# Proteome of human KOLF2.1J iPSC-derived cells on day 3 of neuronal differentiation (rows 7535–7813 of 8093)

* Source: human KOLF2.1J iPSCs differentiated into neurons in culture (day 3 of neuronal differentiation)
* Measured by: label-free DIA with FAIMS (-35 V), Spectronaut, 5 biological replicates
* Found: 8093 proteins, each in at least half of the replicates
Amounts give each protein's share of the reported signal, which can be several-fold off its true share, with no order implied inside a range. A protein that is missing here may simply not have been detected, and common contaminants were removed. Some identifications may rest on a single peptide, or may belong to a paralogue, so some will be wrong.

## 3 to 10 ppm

| gene name | protein |
| --- | --- |
| AGPAT3 | 1-acyl-sn-glycerol-3-phosphate acyltransferase gamma |
| ANKRD13D | Ankyrin repeat domain-containing protein 13D |
| ARPC5 | Actin-related protein 2/3 complex subunit 5 |
| CACNG8 | Voltage-dependent calcium channel gamma-8 subunit |
| CASTOR2 | Cytosolic arginine sensor for mTORC1 subunit 2 |
| CBY1 | Protein chibby homolog 1 |
| CENPM | Centromere protein M |
| CLOCK | Circadian locomoter output cycles protein kaput |
| COMTD1 | Catechol O-methyltransferase domain-containing protein 1 |
| DRAP1 | Dr1-associated corepressor |
| DUSP16 | Dual specificity protein phosphatase 16 |
| FAM171B | Protein FAM171B |
| HDAC9 | Histone deacetylase 9 |
| HELB | DNA helicase B |
| IFRD2 | Interferon-related developmental regulator 2 |
| KLHL36 | Kelch-like protein 36 |
| MACF1 |  |
| PLA2G3 | Group 3 secretory phospholipase A2 |
| PTP4A1 | Protein tyrosine phosphatase type IVA 1 |
| RBAK | RB-associated KRAB zinc finger protein |
| SSH3 | Protein phosphatase Slingshot homolog 3 |
| UBE2E2 | Ubiquitin-conjugating enzyme E2 E2 |
| WSCD1 | Sialate:O-sulfotransferase 1 |
| ZCCHC7 | Zinc finger CCHC domain-containing protein 7 |
| ZDHHC7 | Palmitoyltransferase ZDHHC7 |
| ZNF766 | Zinc finger protein 766 |

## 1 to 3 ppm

| gene name | description |
| --- | --- |
| AASDH | Beta-alanine-activating enzyme |
| ABCC10 | ATP-binding cassette sub-family C member 10 |
| ABCD2 | ATP-binding cassette sub-family D member 2 |
| ABHD13 | Protein ABHD13 |
| ABLIM1 | Actin-binding LIM protein 1 |
| ADGRG1 | Adhesion G-protein coupled receptor G1 |
| AEBP2 | Zinc finger protein AEBP2 |
| AGAP2 | Arf-GAP with GTPase, ANK repeat and PH domain-containing protein 2 |
| AGGF1 | Angiogenic factor with G patch and FHA domains 1 |
| AKR1C3 | Aldo-keto reductase family 1 member C3 |
| ALK | ALK tyrosine kinase receptor |
| ANXA1 | Annexin A1 |
| ARFIP2 | Arfaptin-2 |
| ARG1 | Arginase-1 |
| ASPHD2 | Aspartate beta-hydroxylase domain-containing protein 2 |
| AXIN1 | Axin-1 |
| B3GNT2 | N-acetyllactosaminide beta-1,3-N-acetylglucosaminyltransferase 2 |
| B3GNTL1 | Queuosine-tRNA galactosyltransferase |
| B4GALNT1 | Beta-1,4 N-acetylgalactosaminyltransferase 1 |
| BBS4 | BBSome complex member BBS4 |
| BCL10 | B-cell lymphoma/leukemia 10 |
| BDP1 | Transcription factor TFIIIB component B'' homolog |
| C15orf39 | Uncharacterized protein C15orf39 |
| C15orf40 | UPF0235 protein C15orf40 |
| C6orf89 | Bombesin receptor-activated protein C6orf89 |
| CACNA1B | Voltage-dependent N-type calcium channel subunit alpha-1B |
| CACNG7 | Voltage-dependent calcium channel gamma-7 subunit |
| CAPN10 | Calpain-10 |
| CARD19 | Caspase recruitment domain-containing protein 19 |
| CARMIL3 | Capping protein, Arp2/3 and myosin-I linker protein 3 |
| CCN1 | CCN family member 1 |
| CDC14A | Dual specificity protein phosphatase CDC14A |
| CDC20 | Cell division cycle protein 20 homolog |
| CDC25B | M-phase inducer phosphatase 2 |
| CDC42EP3 | Cdc42 effector protein 3 |
| CELSR1 | Cadherin EGF LAG seven-pass G-type receptor 1 |
| CEP290 | Centrosomal protein of 290 kDa |
| CEP63 | Centrosomal protein of 63 kDa |
| CINP | Cyclin-dependent kinase 2-interacting protein |
| CLTB | Clathrin light chain B |
| CNTN4 | Contactin-4 |
| CRYBA1 | Beta-crystallin A3 |
| CSTB | Cystatin-B |
| CTSZ | Cathepsin Z |
| DCC | Netrin receptor DCC |
| DGLUCY | D-glutamate cyclase, mitochondrial |
| DLL4 | Delta-like protein 4 |
| DPF3 | Zinc finger protein DPF3 |
| DPYS | Dihydropyrimidinase |
| EEF2KMT | Protein-lysine N-methyltransferase EEF2KMT |
| EGFR | Epidermal growth factor receptor |
| EHBP1L1 | EH domain-binding protein 1-like protein 1 |
| ELP4 | Elongator complex protein 4 |
| EMILIN3 | EMILIN-3 |
| ENOX2 | Ecto-NOX disulfide-thiol exchanger 2 |
| ESRP2 | Epithelial splicing regulatory protein 2 |
| FAM114A1 | Protein NOXP20 |
| FAM124A | Protein FAM124A |
| FAM219B | Protein FAM219B |
| FAN1 | Fanconi-associated nuclease 1 |
| FANCB | Fanconi anemia group B protein |
| FANCC | Fanconi anemia group C protein |
| FAR2 | Fatty acyl-CoA reductase 2 |
| FASTK | Fas-activated serine/threonine kinase |
| FBLIM1 | Filamin-binding LIM protein 1 |
| FBXW4 | F-box/WD repeat-containing protein 4 |
| FEM1B | Protein fem-1 homolog B |
| FEM1C | Protein fem-1 homolog C |
| FERMT1 | Fermitin family homolog 1 |
| FGD1 | FYVE, RhoGEF and PH domain-containing protein 1 |
| FGD5 | FYVE, RhoGEF and PH domain-containing protein 5 |
| FGFRL1 | Fibroblast growth factor receptor-like 1 |
| FOXO4 | Forkhead box protein O4 |
| FRMPD1 | FERM and PDZ domain-containing protein 1 |
| FRY | Protein furry homolog |
| GAS2L1 | GAS2-like protein 1 |
| GAS2L3 | GAS2-like protein 3 |
| GFOD2 | Glucose-fructose oxidoreductase domain-containing protein 2 |
| GPA33 | Cell surface A33 antigen |
| GPR155 | Lysosomal cholesterol signaling protein |
| GPR83 | G-protein coupled receptor 83 |
| GPRASP3 | G protein-coupled receptor associated sorting protein 3 |
| GPX7 | Glutathione peroxidase 7 |
| GRB7 | Growth factor receptor-bound protein 7 |
| GRIK3 | Glutamate receptor ionotropic, kainate 3 |
| GTF3A | Transcription factor IIIA |
| HEPH | Hephaestin |
| HEXIM2 | Protein HEXIM2 |
| HHIP | Hedgehog-interacting protein |
| HID1 | Protein HID1 |
| HOOK1 | Protein Hook homolog 1 |
| HS6ST1 | Heparan-sulfate 6-O-sulfotransferase 1 |
| ICA1 | Islet cell autoantigen 1 |
| IDH3A | Isocitrate dehydrogenase [NAD] subunit alpha, mitochondrial |
| INAFM1 | Putative transmembrane protein INAFM1 |
| INAFM2 | Putative transmembrane protein INAFM2 |
| INO80B | INO80 complex subunit B |
| IPPK | Inositol-pentakisphosphate 2-kinase |
| IQSEC3 | IQ motif and SEC7 domain-containing protein 3 |
| KAZN | Kazrin |
| KCNH2 | Voltage-gated inwardly rectifying potassium channel KCNH2 |
| KCTD8 | BTB/POZ domain-containing protein KCTD8 |
| KIAA0586 | Protein TALPID3 |
| KIAA0753 | Protein moonraker |
| KIAA1191 | Putative monooxygenase p33MONOX |
| KIF16B | Kinesin-like protein KIF16B |
| KIF18A | Kinesin-like protein KIF18A |
| KLHL3 | Kelch-like protein 3 |
| KMT2C | Histone-lysine N-methyltransferase 2C |
| LARGE2 | Xylosyl- and glucuronyltransferase LARGE2 |
| LCK | Tyrosine-protein kinase Lck |
| LCP1 | Plastin-2 |
| LGI2 | Leucine-rich repeat LGI family member 2 |
| LIMCH1 | LIM and calponin homology domains-containing protein 1 |
| LRRC17 | Leucine-rich repeat-containing protein 17 |
| LRRC49 | Leucine-rich repeat-containing protein 49 |
| MAGI3 | Membrane-associated guanylate kinase, WW and PDZ domain-containing protein 3 |
| MARK4 | MAP/microtubule affinity-regulating kinase 4 |
| MAST3 | Microtubule-associated serine/threonine-protein kinase 3 |
| MCF2L | Guanine nucleotide exchange factor DBS |
| MED30 | Mediator of RNA polymerase II transcription subunit 30 |
| MICU3 | Calcium uptake protein 3, mitochondrial |
| MINDY1 | Ubiquitin carboxyl-terminal hydrolase MINDY-1 |
| MIS12 | Protein MIS12 homolog |
| MMACHC | Cyanocobalamin reductase / alkylcobalamin dealkylase |
| MOCOS | Molybdenum cofactor sulfurase |
| MON1A | Vacuolar fusion protein MON1 homolog A |
| MPND | MPN domain-containing protein |
| MRFAP1L1/MRFAP1 | MORF4 family-associated protein 1-like 1 |
| MTHFSD | Methenyltetrahydrofolate synthase domain-containing protein |
| MTMR8 | Phosphatidylinositol-3,5-bisphosphate 3-phosphatase MTMR8 |
| MTUS2 | Microtubule-associated tumor suppressor candidate 2 |
| NAB1 | NGFI-A-binding protein 1 |
| NCOA7 | Nuclear receptor coactivator 7 |
| NDEL1 | Nuclear distribution protein nudE-like 1 |
| NDN | Necdin |
| NDST1 | Bifunctional heparan sulfate N-deacetylase/N-sulfotransferase 1 |
| NDUFV3 | NADH dehydrogenase [ubiquinone] flavoprotein 3, mitochondrial |
| NEK4 | Serine/threonine-protein kinase Nek4 |
| NFKBIL1 | NF-kappa-B inhibitor-like protein 1 |
| NKIRAS1 | NF-kappa-B inhibitor-interacting Ras-like protein 1 |
| NOS1AP | Carboxyl-terminal PDZ ligand of neuronal nitric oxide synthase protein |
| NR2C2AP | Nuclear receptor 2C2-associated protein |
| NRIP1 | Nuclear receptor-interacting protein 1 |
| NRP1 | Neuropilin-1 |
| NTRK3 | NT-3 growth factor receptor |
| OTUD5 | OTU domain-containing protein 5 |
| PAAF1 | Proteasomal ATPase-associated factor 1 |
| PARP14 | Protein mono-ADP-ribosyltransferase PARP14 |
| PCDH9 | Protocadherin-9 |
| PDE8A | High affinity cAMP-specific and IBMX-insensitive 3',5'-cyclic phosphodiesterase 8A |
| PDZD11 | PDZ domain-containing protein 11 |
| PGAP6 | Post-GPI attachment to proteins factor 6 |
| PHETA2 | Sesquipedalian-2 |
| PHF19 | PHD finger protein 19 |
| PIF1 | ATP-dependent DNA helicase PIF1 |
| PLCH1 | 1-phosphatidylinositol 4,5-bisphosphate phosphodiesterase eta-1 |
| PLEKHA7 | Pleckstrin homology domain-containing family A member 7 |
| PLEKHH3 | Pleckstrin homology domain-containing family H member 3 |
| POLR3G | DNA-directed RNA polymerase III subunit RPC7 |
| PPFIBP2 | Liprin-beta-2 |
| PPM1H | Protein phosphatase 1H |
| PPP1R3D | Protein phosphatase 1 regulatory subunit 3D |
| PPRC1 | Peroxisome proliferator-activated receptor gamma coactivator-related protein 1 |
| PTPRE | Receptor-type tyrosine-protein phosphatase epsilon |
| PXMP2 | Peroxisomal membrane protein 2 |
| PXYLP1 | 2-phosphoxylose phosphatase 1 |
| RAB11FIP4 | Rab11 family-interacting protein 4 |
| RAP1GAP2 | Rap1 GTPase-activating protein 2 |
| RASGEF1B | Ras-GEF domain-containing family member 1B |
| RELB | Transcription factor RelB |
| RFLNB | Refilin-B |
| RHBDD1 | Rhomboid-related protein 4 |
| RIPK2 | Receptor-interacting serine/threonine-protein kinase 2 |
| RIPOR2 | Rho family-interacting cell polarization regulator 2 |
| RNF150 | RING finger protein 150 |
| RNF24 | RING finger protein 24 |
| RPS29 | Small ribosomal subunit protein uS14 |
| RPS6KC1 | Ribosomal protein S6 kinase delta-1 |
| RSL24D1 | Probable ribosome biogenesis protein RLP24 |
| S100A4 | Protein S100-A4 |
| S100A8 | Protein S100-A8 |
| SAA4 | Serum amyloid A-4 protein |
| SCG2 | Secretogranin-2 |
| SCUBE1 | Signal peptide, CUB and EGF-like domain-containing protein 1 |
| SDE2 | Splicing regulator SDE2 |
| SDHC | Succinate dehydrogenase cytochrome b560 subunit, mitochondrial |
| SEZ6L | Seizure 6-like protein |
| SH3KBP1 | SH3 domain-containing kinase-binding protein 1 |
| SHROOM3 | Protein Shroom3 |
| SIK2 | Serine/threonine-protein kinase SIK2 |
| SIX1/SIX2 | Homeobox protein SIX1 |
| SLC19A2 | Thiamine transporter 1 |
| SLC1A4 | Neutral amino acid transporter A |
| SLC25A14 | Brain mitochondrial carrier protein 1 |
| SLC46A1 | Proton-coupled folate transporter |
| SMAD3 | Mothers against decapentaplegic homolog 3 |
| SNAP91 | Clathrin coat assembly protein AP180 |
| SNX25 | Sorting nexin 25 |
| SOX12 | Transcription factor SOX-12 |
| SOX13 | Transcription factor SOX-13 |
| SPATA2L | Spermatogenesis-associated protein 2-like protein |
| SPINT1 | Kunitz-type protease inhibitor 1 |
| SPRY4 | Protein sprouty homolog 4 |
| STAP2 | Signal-transducing adaptor protein 2 |
| STARD4 | StAR-related lipid transfer protein 4 |
| STMN2 | Stathmin-2 |
| STOX2 | Storkhead-box protein 2 |
| SYDE1 | Rho GTPase-activating protein SYDE1 |
| TANK | TRAF family member-associated NF-kappa-B activator |
| TARBP1 | tRNA (guanosine(18)-2'-O)-methyltransferase TARBP1 |
| TDRP | Testis development-related protein |
| TMCC2 | Transmembrane and coiled-coil domains protein 2 |
| TMEM169 | Transmembrane protein 169 |
| TMEM198 | Transmembrane protein 198 |
| TMSB15A/TMSB15B | Thymosin beta-15A |
| TOX2 | TOX high mobility group box family member 2 |
| TPGS1 | Tubulin polyglutamylase complex subunit 1 |
| TPRN | Taperin |
| TRAIP | E3 ubiquitin-protein ligase TRAIP |
| TRAK2 | Trafficking kinesin-binding protein 2 |
| TRMT61B | tRNA (adenine(58)-N(1))-methyltransferase, mitochondrial |
| TTC9 | Tetratricopeptide repeat protein 9A |
| TXNL4A | Thioredoxin-like protein 4A |
| UGGT2 | UDP-glucose:glycoprotein glucosyltransferase 2 |
| ULK4 | Serine/threonine-protein kinase ULK4 |
| USP54 | Ubiquitin carboxyl-terminal hydrolase 54 |
| VASN | Vasorin |
| VPS9D1 | VPS9 domain-containing protein 1 |
| XYLT2 | Xylosyltransferase 2 |
| YY1AP1 | YY1-associated protein 1 |
| ZBTB1 | Zinc finger and BTB domain-containing protein 1 |
| ZKSCAN3 | Zinc finger protein with KRAB and SCAN domains 3 |
| ZNF101 | Zinc finger protein 101 |
| ZNF107 | Zinc finger protein 107 |
| ZNF142 | Zinc finger protein 142 |
| ZNF236 | Zinc finger protein 236 |
| ZNF250 | Zinc finger protein 250 |
| ZNF260 | Zinc finger protein 260 |
| ZNF274 | Neurotrophin receptor-interacting factor homolog |
| ZNF446 | Zinc finger protein 446 |
| ZNF543 | Zinc finger protein 543 |
| ZNF587B | Zinc finger protein 587B |
| ZNF672 | Zinc finger protein 672 |
| ZNF69 | Zinc finger protein 69 |
| ZNF708 | Zinc finger protein 708 |
| ZNF709/ZNF564 | Zinc finger protein 709 |
| ZNF711 | Zinc finger protein 711 |
| ZNF718 | Zinc finger protein 718 |
| ZNF771 | Zinc finger protein 771 |
| ZNF775 | Zinc finger protein 775 |
| ZNF778 | Zinc finger protein 778 |
| ZNHIT6 | Box C/D snoRNA protein 1 |